Peroxisomal membrane protein PEX14 (PEX14) in Arabidopsis thaliana

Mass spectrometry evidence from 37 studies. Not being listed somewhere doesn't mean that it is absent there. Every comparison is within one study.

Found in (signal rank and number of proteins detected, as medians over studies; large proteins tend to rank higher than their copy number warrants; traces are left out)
  seedling | rank 1500 of 4600 (12 studies, middle half 1200 to 2700)
  mature pollen | rank 1400 of 3700 (1 study)
  cell suspension culture | rank 1900 of 4800 (1 study)
  leaf | rank 1700 of 3100 (6 studies, 1100 to 3000)
  whole plant | rank 2300 of 4600 (5 studies, 1600 to 2500)
  dry seed | rank 1800 of 2800 (1 study)
  cultured cells | rank 2100 of 3500 (1 study)
  seed | rank 3600 of 7800 (1 study)
  shoot | rank 3300 of 5200 (4 studies, 2200 to 4100)
  root | rank 4100 of 6600 (3 studies, 3000 to 4500)

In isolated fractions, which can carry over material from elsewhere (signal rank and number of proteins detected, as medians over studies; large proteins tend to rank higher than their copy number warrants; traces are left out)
  chloroplasts | rank 460 of 3700 (1 study)
  root, plasma membrane | rank 580 of 4800 (1 study)
  seed, polysomes | rank 620 of 5300 (1 study)
  leaf, membranes | rank 780 of 2600 (1 study)

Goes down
  carbon starvation vs control with carbon, in Arabidopsis thaliana Col-0 plants: 1.8× (n=4)
  nitrogen starvation vs control with nitrogen, in Arabidopsis thaliana Col-0 plants: 1.6× (n=4)
  carbon starvation vs control with carbon, in atg5 knockout, in Arabidopsis thaliana plants: 2.9× (n=4)
  carbon starvation vs control with carbon, in atg7 knockout, in Arabidopsis thaliana plants: 4.3× (n=4)
  carbon starvation vs control with carbon, in atg8 nine-gene mutant, in Arabidopsis thaliana plants: 2.5× (n=4)

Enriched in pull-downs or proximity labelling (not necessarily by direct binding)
  MKK1-TurboID pull-down vs TurboID alone, in streptavidin-enriched biotinylated proteins from aerial parts of estradiol-induced transgenic Arabidopsis thaliana plants: 16× (n=3)
  3HA-FBW2 pull-down in ago1-27 mutant vs Col-0 control, in anti-HA immunoprecipitates from Arabidopsis thaliana seedlings: quantified only in FBW2 in ago1-27 (n=4)